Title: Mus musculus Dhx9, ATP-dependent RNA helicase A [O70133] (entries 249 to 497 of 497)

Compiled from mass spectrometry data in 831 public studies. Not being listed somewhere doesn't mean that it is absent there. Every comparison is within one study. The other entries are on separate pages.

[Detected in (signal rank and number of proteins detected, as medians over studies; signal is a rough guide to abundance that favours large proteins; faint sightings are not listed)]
- hippocampus  rank 720 of 4200 (41 studies, middle half 560 to 930)
- thoracic aorta  rank 1000 of 7900 (1 study)
- hypothalamus  rank 880 of 6000 (7 studies, 510 to 1300)
- RAW264.7 cells (Mus musculus with Streptococcus suis)  rank 610 of 2800 (1 study)
- adipose tissue  rank 920 of 6500 (1 study)
- gonadal white adipocytes  rank 1000 of 7600 (1 study)
- small intestine  rank 830 of 5200 (3 studies, 400 to 970)
- cortex  rank 590 of 2500 (3 studies, 540 to 970)
- femur  rank 710 of 3700 (2 studies, 620 to 800)
- bone marrow  rank 610 of 2600 (5 studies, 170 to 670)
- striatum  rank 850 of 5100 (9 studies, middle half 650 to 1200)
- stomach  rank 1000 of 7700 (3 studies, 670 to 1100)
- activated T cells  rank 580 of 2300 (1 study)
- cecal submucosal edema  rank 550 of 2100 (1 study)
- pancreatic cancer organoids  rank 880 of 5100 (1 study)
- bone marrow-derived macrophages  rank 740 of 3600 (13 studies, middle half 340 to 820)
- mast cells  rank 1000 of 6600 (1 study)
- liver  rank 880 of 4800 (86 studies, middle half 670 to 1300)
- Hepa 1-6 cells  rank 1000 of 6100 (2 studies, 650 to 1400)
- nucleus pulposus  rank 850 of 4300 (1 study)
- cornea  rank 410 of 1000 (2 studies, 410 to 420)
- heart left ventricle  rank 780 of 3500 (4 studies, 480 to 2700)
- reticulocytes  rank 600 of 2000 (1 study)
- Hoxb8-derived macrophages  rank 960 of 5100 (2 studies, 800 to 1100)
- aorta  rank 860 of 4000 (4 studies, 790 to 1200)
- cochlea  rank 490 of 1300 (1 study)
- KPK cells  rank 840 of 3700 (1 study)
- 3T3-L1 adipocytes  rank 770 of 3000 (1 study)
- calvarial osteoblasts  rank 1000 of 4800 (1 study)
- periodontal ligament  rank 320 of 500 (1 study)
- cornea (Mus musculus with Homo sapiens)  rank 420 of 830 (1 study)
- pancreas  rank 1200 of 7000 (3 studies, 300 to 1600)
- ileum (Mus musculus with Schistosoma mansoni)  rank 480 of 1100 (1 study)
- frontal cortex  rank 1100 of 5400 (2 studies, 900 to 1300)
- brainstem  rank 1000 of 5000 (2 studies, 570 to 1500)
- monocytic MDSCs  rank 650 of 1900 (1 study)
- kidney abscess (Mus musculus with Staphylococcus aureus)  rank 720 of 2100 (1 study)
- epididymal white adipose tissue  rank 1200 of 5500 (4 studies, 640 to 1600)
- late 2-cell embryo  rank 1100 of 5200 (2 studies, 990 to 1300)
- kidney tubules  rank 1200 of 6100 (2 studies, 1100 to 1300)
- sciatic nerve  rank 1300 of 6400 (5 studies, 230 to 2100)
- muscle  rank 950 of 3500 (2 studies, 760 to 1100)
- right atrium  rank 1200 of 5500 (2 studies, 970 to 1400)
- cecal contents (microbial community with Mus musculus)  rank 690 of 1800 (1 study)
- 8-cell embryo  rank 800 of 2400 (3 studies, 500 to 810)
- liver-recruited macrophages  rank 1100 of 4600 (1 study)
- lens fiber cells  rank 820 of 2300 (1 study)
- left atrium  rank 1200 of 5300 (2 studies, 1000 to 1500)
- heart  rank 1100 of 4100 (25 studies, middle half 880 to 1700)
- oocytes  rank 920 of 2800 (6 studies, 620 to 1700)
- subcutaneous white adipose tissue  rank 1400 of 6100 (3 studies, 1300 to 2100)
- late 1-cell embryo  rank 1300 of 5200 (2 studies, 1200 to 1400)
- gonadal adipose tissue  rank 1400 of 6400 (1 study)
- cultured hippocampal neurons  rank 1200 of 4400 (1 study)
- MII oocytes  rank 1300 of 5200 (2 studies, 1000 to 1600)
- middle cerebral artery  rank 590 of 1100 (1 study)
- caudate putamen  rank 690 of 1500 (1 study)
- ventral mesencephalon  rank 700 of 1500 (1 study)
- subcutaneous adipose tissue  rank 1400 of 6200 (2 studies, 970 to 1900)
- nucleus accumbens  rank 760 of 1700 (4 studies, 680 to 3600)
- full-grown oocytes  rank 1100 of 3800 (2 studies)
- medial forebrain bundle  rank 710 of 1500 (1 study)
- gastrocnemius muscle  rank 1200 of 4100 (3 studies, 1000 to 2200)
- motor cortex  rank 850 of 2100 (1 study)
- aortic root  rank 930 of 2400 (1 study)
- brown adipose tissue  rank 1300 of 4600 (9 studies, middle half 790 to 1600)
- tibialis anterior muscle  rank 1000 of 3000 (1 study)
- abscess interface (Mus musculus with Staphylococcus aureus)  rank 890 of 2200 (1 study)
- cardiomyocytes  rank 1200 of 3900 (2 studies, 1100 to 1300)
- spinal cord  rank 1100 of 3300 (5 studies, 630 to 1700)
- synovial fluid  rank 880 of 2000 (1 study)
- ventral tegmental area  rank 1200 of 3200 (1 study)
- tendon  rank 1100 of 3000 (2 studies, 880 to 1400)
- visceral adipose tissue  rank 1700 of 6300 (2 studies, 1100 to 2300)
- bone marrow-derived macrophages (Mus musculus with Mycobacterium avium)  rank 1000 of 2100 (1 study)
- quadriceps muscle  rank 1400 of 4200 (2 studies, 690 to 2100)
- C2C12 myoblasts  rank 910 of 1700 (1 study)
- right ventricle  rank 1500 of 4900 (3 studies, 1200 to 2600)
- aortic arch  rank 980 of 1900 (2 studies, 820 to 1100)
- superior mesenteric artery  rank 1100 of 2400 (1 study)
- colonic mucus  rank 880 of 1500 (1 study)
- left ventricle  rank 1600 of 4800 (5 studies, 1100 to 2600)
- soleus muscle  rank 1700 of 4900 (4 studies, 1100 to 1900)
- prostate  rank 1300 of 3100 (2 studies, 1300 to 1400)
- skeletal muscle  rank 1500 of 3700 (12 studies, middle half 1300 to 1700)
- kidney cortex  rank 1000 of 1800 (1 study)
- oocytes and preimplantation embryos  rank 1300 of 2600 (1 study)
- muscle-tendon junction  rank 1500 of 3400 (1 study)
- primary hepatocytes  rank 1900 of 4900 (2 studies, 1600 to 2200)
- heart infarct border zone  rank 1500 of 2900 (1 study)
- GT1-7 cells  rank 1700 of 3700 (1 study)
- cortico-hippocampal neurons  rank 1700 of 3800 (1 study)
- sperm  rank 1800 of 4200 (3 studies, 560 to 2000)
- dentate gyrus  rank 1800 of 3800 (2 studies, 350 to 3200)
- midbrain  rank 2100 of 5100 (1 study)
- triceps brachii muscle  rank 1300 of 2000 (1 study)
- saliva  rank 1600 of 2700 (1 study)
- MPC3 cells  rank 1700 of 2500 (1 study)
- rectus femoris muscle  rank 1800 of 2700 (1 study)
- hippocampal graft (Homo sapiens with Mus musculus)  rank 4000 of 7600 (1 study)
- mammary xenograft tumor (Homo sapiens with Mus musculus)  rank 5400 of 8300 (1 study)

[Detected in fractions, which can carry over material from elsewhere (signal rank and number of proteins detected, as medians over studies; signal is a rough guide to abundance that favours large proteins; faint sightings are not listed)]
- forebrain excitatory neurons, nucleus  rank 9 of 2100 (1 study)
- embryonic fibroblasts, chromatin gradient fraction 2  rank 15 of 1900 (1 study)
- early differentiated embryonic stem cells, chromatin  rank 31 of 4200 (1 study)
- embryonic stem cells, chromatin  rank 29 of 3500 (5 studies, 17 to 160)
- pluripotent stem cells, chromatin  rank 37 of 5600 (1 study)
- epiblast stem cells, chromatin  rank 36 of 4000 (1 study)
- embryonic fibroblasts, chromatin gradient fraction 3  rank 29 of 990 (1 study)
- pachytene/diplotene/diakinesis spermatocytes, chromatin  rank 42 of 2000 (1 study)
- leptotene/zygotene spermatocytes, chromatin  rank 39 of 1700 (1 study)
- embryonic stem cells, nuclear extract  rank 55 of 3200 (2 studies, 46 to 64)
- mesothelial cells, membranes  rank 77 of 6000 (1 study)
- embryonic fibroblasts, chromatin gradient fraction 4  rank 54 of 1900 (1 study)
- pancreas, soluble fraction  rank 85 of 4000 (1 study)
- iKras PDAC cells, RNA-bound proteins (OOPS interface)  rank 66 of 2200 (1 study)
- retina outer nuclear layer, outer nuclear layer  rank 110 of 3200 (1 study)
- testis, 80S ribosomes  rank 74 of 1400 (1 study)
- embryonic stem cells, nucleus  rank 130 of 4200 (3 studies, 38 to 160)
- brain, nucleus  rank 31 of 150 (1 study)
- retina, membranes  rank 140 of 2600 (2 studies, 77 to 190)
- brain, ribosomes  rank 49 of 340 (1 study)
- spinal cord, insoluble fraction  rank 180 of 3800 (1 study)
- neocortex, polysomes  rank 150 of 2000 (1 study)
- small intestinal epithelial cells, membranes  rank 280 of 6400 (1 study)
- embryonic stem cells, mitotic chromosomes  rank 210 of 3100 (1 study)
- C2C12 cells, nucleus  rank 300 of 5800 (1 study)
- hepatic stellate cells, membranes  rank 250 of 3900 (1 study)
- bone marrow, membranes  rank 370 of 8500 (1 study)
- cerebral cortex, synaptoneurosomes  rank 380 of 8600 (1 study)
- MH-S cells, extracellular vesicles  rank 270 of 4300 (1 study)
- pancreas, extracellular matrix-enriched fraction  rank 160 of 1200 (1 study)
- bone marrow, cytoplasm  rank 380 of 7300 (1 study)
- neocortex, 80S ribosomes  rank 230 of 2200 (1 study)
- J774 macrophages, light membranes  rank 290 of 3100 (1 study)
- Engelbreth-Holm-Swarm sarcoma, extracellular matrix  rank 220 of 1600 (1 study)
- Neuro-2a cells, insoluble fraction  rank 150 of 800 (1 study)
- stem cells, chromatin  rank 380 of 4300 (1 study)
- Matrigel, extracellular matrix  rank 130 of 460 (1 study)
- MIN6 cells, extracellular vesicles  rank 200 of 1100 (1 study)
- embryonic stem cells, cytosol  rank 350 of 3300 (1 study)
- SCLC cells, extracellular vesicles  rank 310 of 2300 (1 study)
- heart, membranes  rank 460 of 4900 (1 study)
- induced regulatory T cells, cell surface  rank 320 of 2400 (1 study)
- liver, nuclear extract  rank 570 of 6500 (1 study)
- lung, nuclear extract  rank 620 of 7400 (1 study)
- bone marrow c-Kit+ cells, culture medium  rank 240 of 1000 (1 study)
- pancreatic cancer cells, culture medium  rank 390 of 2800 (1 study)
- liver, post-nuclear supernatant  rank 480 of 3800 (1 study)
- bone marrow neutrophils, neutrophil extracellular traps  rank 540 of 4600 (1 study)
- iKras PDAC cells, OOPS organic phase  rank 400 of 2600 (1 study)
- small intestinal epithelial cells, cytosol  rank 560 of 4900 (1 study)
- T-cell blasts, exosomes  rank 450 of 3100 (1 study)
- cortical neuron soma, soma  rank 620 of 5800 (1 study)
- cytotoxic T cells, extracellular vesicles  rank 330 of 1500 (1 study)
- splenic dendritic cells, intracellular compartment  rank 320 of 1500 (1 study)
- heart left ventricle, soluble fraction  rank 630 of 5500 (1 study)
- placenta, extracellular vesicles  rank 300 of 1200 (1 study)
- liver, extracellular matrix  rank 460 of 2800 (1 study)
- TKE2 cells, extracellular vesicles  rank 310 of 1200 (1 study)
- RAW264.7 cells, phagosomes  rank 480 of 2800 (1 study)
- bone marrow neutrophils, neutrophil extracellular traps (Mus musculus with SFTS virus)  rank 620 of 4200 (1 study)
- kidney, extracted fraction  rank 470 of 2300 (1 study)
- splenic dendritic cells, plasma membrane  rank 360 of 1400 (1 study)
- cortical cultures, culture medium (Mus musculus with Human alphaherpesvirus 1)  rank 510 of 2600 (1 study)
- kidney, nuclear extract  rank 860 of 7200 (1 study)
- mesothelial cells, cytosol  rank 660 of 4200 (1 study)
- cortical cultures, culture medium  rank 520 of 2500 (1 study)
- retina photoreceptor segments, photoreceptor segments  rank 660 of 3000 (1 study)
- bone marrow-derived dendritic cells, phagosomes  rank 590 of 2300 (1 study)
- cerebral cortex, cytosol  rank 1100 of 8200 (1 study)
- intestinal organoids, mitochondria  rank 660 of 2700 (1 study)
- gonadal white adipocytes, culture medium  rank 1100 of 6900 (1 study)
- frontal cortex, synaptosomes  rank 720 of 3000 (1 study)
- T-cell blasts, T-cell immunological synaptosomes  rank 790 of 3300 (1 study)
- 8661 pancreatic cancer cells, culture medium  rank 730 of 2600 (1 study)
- brown adipose tissue, mitochondria  rank 1000 of 4300 (1 study)
- brain, synaptoneurosomes  rank 1000 of 4300 (1 study)
- dermal microvascular endothelial cells, extracellular vesicles  rank 950 of 3300 (1 study)
- lung, extracellular vesicles  rank 1100 of 3600 (1 study)
- brain endothelial cells, extracellular vesicles  rank 1300 of 4900 (1 study)
- hippocampus, cytosol  rank 1700 of 7800 (1 study)
- cerebral cortex, synaptosomes  rank 1800 of 8100 (1 study)
- liver, cytoplasm  rank 1900 of 6600 (1 study)

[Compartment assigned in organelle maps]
- nucleus  liver, RAW264.7 cells

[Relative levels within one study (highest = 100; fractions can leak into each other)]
- blastocyst 100, morula 21, 8-cell embryo 5, 4-cell embryo 1, down to germinal vesicle oocytes 1
- right atrium 100, left atrium 93, left ventricle 25, right ventricle 25
- skeletal muscle 100, spleen 36, cerebellum 28, telencephalon 25, down to liver 17
- spleen 100, thymus 78, lung 21, kidney 14
- blastocyst 100, morula 46, 8-cell embryo 40, 4-cell embryo 23, down to late 1-cell embryo 15
- tendon 100, muscle-tendon junction 37, skeletal muscle 37
- microglia 100, cultured microglia 28, BV-2 cells 24
- bone marrow 100, spleen 94, large intestine 86, lung 78, down to heart 26
- fractions of neural stem cells: nucleus 100, whole 18, cytosol 13
- fractions of 4T1 cells: small extracellular vesicles 100, 2800 g pellet 87, large extracellular vesicles 81, blebbisomes 44, down to motile vesicles 7

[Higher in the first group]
- 8-cell embryo vs 4-cell embryo, in mouse oocytes and preimplantation embryos: 1.8-fold (n=3)
- blastocyst vs full-grown oocyte, in blastocysts from C57BL/6J female x PWK/PhJ male mice, cultured in vitro from 8-cell embryos vs full-grown oocytes of C57BL/6J female mice: 7.2-fold (n=2)
- lysolecithin lesion at 7 dpi vs no injection, in corpus callosum of mice: 2.6-fold (n=4)
- lysolecithin lesion at 14 dpi vs no injection, in corpus callosum of mice: 2-fold (n=5)
- CYLD-deficient vs wild-type, day 4 of reprogramming, in mouse embryonic fibroblasts and early iPSC colonies during reprogramming with Yamanaka factors: 1.7-fold (n=3)
- 4 weeks high-fat diet then 4 weeks chow vs 8 weeks regular chow, in epididymal visceral white adipose tissue of mice: 3.2-fold (n=5)
- unilateral ureteral obstruction vs sham operation, in kidney of adult mice: 1.6-fold (n=5)
- osmotic stress (sucrose 450 mosm/L, 24 h) vs control medium, both mock transfected, in mouse embryonic fibroblast (MEF) cells: 1.9-fold (n=5)
- osmotic stress (sucrose 450 mosm/L, 24 h) vs control medium, both Bpgm knockdown, in mouse embryonic fibroblast (MEF) cells: 1.8-fold (n=5)
- 4F mini-oocytes (day 21) vs in vivo fully grown oocytes, in oocyte-like cells (mini-oocytes) induced in culture from mouse embryonic stem cells vs fully grown oocytes collected from ovaries of mice: 1.7-fold (n=3)
- 8F mini-oocytes (day 21) vs in vivo fully grown oocytes, in oocyte-like cells (mini-oocytes) induced in culture from mouse embryonic stem cells vs fully grown oocytes collected from ovaries of mice: 1.6-fold (n=3)
- 24 h 2D culture of primary hepatocytes vs whole liver, in primary hepatocytes isolated from liver of adult male C57BL/6NTac mice and 2D-cultured vs liver of adult male C57BL/6NTac mice: 3.1-fold (n=8)
- Pkp2 conditional knockout vs control, in right ventricle of mice: 1.4-fold (n=5)
- spared nerve injury vs sham surgery, 14 days after, in sciatic nerve of 4-week-old male mice: 1.5-fold (n=6)

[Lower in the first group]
- LPS + IL-4 stimulation vs naive, in primary B cells from mouse lymph nodes, activated in culture: 1.5-fold (n=3)
- anti-CD40 + IL-4 (40 h) vs naive, in B cells purified from lymph nodes of adult C57BL/6 mice: 1.7-fold (n=3)
- anti-IgM + anti-CD40 + IL-4 (40 h) vs naive, in B cells purified from lymph nodes of adult C57BL/6 mice: 1.7-fold (n=3)
- anti-IgM + IL-4 (40 h) vs naive, in B cells purified from lymph nodes of adult C57BL/6 mice: 1.8-fold (n=3)
- Compound 27 Elovl1 inhibitor (7 days) vs vehicle, in membrane fraction of bone marrow cells from INR leukemic mice co-cultured with bone marrow endothelial cells: 1.6-fold (n=3)
- 4 weeks vs 1 week of age, in brain of C57BL/6J mice: 1.6-fold (n=9)
- insulin (10 nM, 6 h) vs untreated, in conditioned serum-free medium of differentiated C2C12 myotubes: 1.5-fold (n=5)
- high-fat diet-induced obesity vs chow-fed control, in inguinal white adipose tissue of adult male C57BL/6J mice: 2.4-fold (n=5)
- 4 weeks vs 1 week of age, in kidney of C57BL/6J mice: 1.8-fold (n=10)
- IgE and IL-4 vs untreated, in cultured primary mouse mast cells: 1.8-fold (n=4)
- day 21 vs day 7 of osteogenic differentiation, in matrix vesicles isolated from extracellular matrix of MC3T3-E1 mouse osteoblast cultures: 1.8-fold (n=3)
- valinomycin vs vehicle, in mouse NIH-3T3 fibroblasts: 1.5-fold (n=3)
- postnatal day 5 vs day 2, in oocytes isolated from mouse ovaries: 1.7-fold (n=6)
- postnatal day 15 vs day 10, in oocytes isolated from mouse ovaries: 1.8-fold (n=6)
- ERK inhibitor (24 h) vs DMSO, in primary myoblasts isolated from mouse gastrocnemius muscle and expanded in culture: 1.6-fold (n=3)

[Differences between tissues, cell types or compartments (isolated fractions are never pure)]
- MoVes vs small EVs, in extracellular vesicles from mouse 4T1 breast cancer cells: 13-fold lower (n=3)
- MoVes vs large EVs, in extracellular vesicles from mouse 4T1 breast cancer cells: 13-fold lower (n=3)
- brain capillary fraction vs whole brain lysate, in Mus musculus: 1.8-fold higher (n=4)
- isolated brain endothelial cells vs full brain tissue, in Mus musculus: 4-fold higher (n=4)
- cerebellum vs hippocampus, males, in Mus musculus synaptic membranes: 1.7-fold higher (n=4)
- cerebellum vs frontal cortex, in Mus musculus: 1.6-fold higher (n=8)
- dentate gyrus granule cells vs CA pyramidal cells, in Mus musculus: 2.2-fold higher (n=2)
- dorsal spinal cord vs dorsal root ganglia, in Mus musculus: 1.7-fold lower (n=6)
- heart vs skeletal muscle, in Mus musculus: 4.8-fold lower (n=4)
- crypt region (Paneth cell-enriched) vs smooth muscle, in laser-capture microdissected regions of mouse small intestine: 1.8-fold higher (n=3)
- left atrium vs left ventricle, in heart tissue of mice: 3.7-fold higher (n=3)
- lung vs liver, in Mus musculus membranes: 160-fold higher (n=3)
- lung vs liver, ZT7, in Mus musculus nuclear extract: 2.1-fold lower (n=3)
- nucleus vs whole cell input, in mouse neural stem cells: 5.5-fold higher (n=4)
- nucleus vs cytosol, in mouse neural stem cells: 7.3-fold higher (n=4)
- outer nuclear layer vs photoreceptor segments, in control mice, in Mus musculus: 7.8-fold higher (n=6)
- right atrium vs right ventricle, in heart tissue of mice: 3.7-fold higher (n=3)
- TIS vs parental cell lysate, in Mus musculus T-cell blasts: 4.9-fold lower (n=3)
- TIS vs parental cell lysate, in Mus musculus T-cell blasts: 2.8-fold lower (n=3)
- exosomes vs parental cell lysate, in Mus musculus T-cell blasts: 2.1-fold lower (n=3)
- tendon vs muscle-tendon junction, in soleus muscle of mice, dissected into parts: 2.3-fold higher (n=4)

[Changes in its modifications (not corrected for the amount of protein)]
- S136 phosphorylation (O70133): 72 h of epiblast-like cell induction vs untreated, in mouse embryonic stem cells (E14TG2a) differentiated towards epiblast-like cells: 1.9-fold lower (n=4)
- S323 phosphorylation (O70133): MEK inhibitor vs DMSO, in mouse Ba/F3 pro-B cells expressing JAK2 V617F: quantified only in DMSO (n=4)
- S323 phosphorylation (O70133): Ybx1 shRNA knockdown vs non-targeting shRNA, in mouse Ba/F3 pro-B cells expressing JAK2 V617F: 2.2-fold lower (n=4)
- S324 phosphorylation (UID707): 1 Gy X-rays vs unirradiated, 0.5 h after irradiation, in Xrcc5 (Ku80) knockout cells, in Xrcc5 (Ku80) knockout mouse IB10 embryonic stem cells: 2.4-fold higher (n=4)
- Y68 phosphotyrosine (O70133): Fgfr2 lacking exon 18 vs full-length Fgfr2, in mouse NMuMG mammary epithelial cells stably expressing the indicated construct: 1.9-fold higher (n=3)